# brip1.L Fanconi anemia group J protein homolog, Xenopus laevis

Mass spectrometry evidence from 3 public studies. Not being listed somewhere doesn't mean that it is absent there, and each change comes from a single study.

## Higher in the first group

- sperm chromatin re-isolated from Xenopus laevis egg extract; UV-C irradiated DNA vs untreated DNA: 49-fold (n=4)
- chromatin-bound proteins from sperm chromatin incubated in Xenopus laevis egg extract; UV-C (2000 J/m2) treated vs untreated sperm chromatin, both in mock-depleted extract: 28-fold (n=4)

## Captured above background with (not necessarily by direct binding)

- antibody pull-downs from Xenopus laevis egg extract; SCAI-C antibody pull-down vs control IgG: 7.2-fold (n=4)
- DNA-bead pull-downs from Xenopus laevis egg extract; DNA beads vs control: 68-fold (n=4)